# Rattus norvegicus Tnk2 Activated CDC42 kinase 1

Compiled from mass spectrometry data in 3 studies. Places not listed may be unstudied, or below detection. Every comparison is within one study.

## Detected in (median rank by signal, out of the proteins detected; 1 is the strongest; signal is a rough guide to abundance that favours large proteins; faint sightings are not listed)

* spinal cord	no. 1500 of 6000 (2 studies, 500 to 2500)
* INS-1E cells	no. 6300 of 10000 (1 study)

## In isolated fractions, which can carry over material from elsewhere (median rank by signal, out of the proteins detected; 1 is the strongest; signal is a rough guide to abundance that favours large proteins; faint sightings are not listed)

* INS-1E cells, nucleus	no. 2700 of 9300 (1 study)

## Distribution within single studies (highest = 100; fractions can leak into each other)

* fractions of INS-1E cells: nucleus 100, whole 19, cytoplasm 13, membranes 11

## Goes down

* cryoapplication spinal cord injury site vs intact (15 h) [spinal cord of adult Sprague-Dawley rats]: 1.7x (n=2)

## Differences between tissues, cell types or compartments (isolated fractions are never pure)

* nucleus vs total lysate [Rattus norvegicus INS-1E cells]: 5.1x higher (n=3)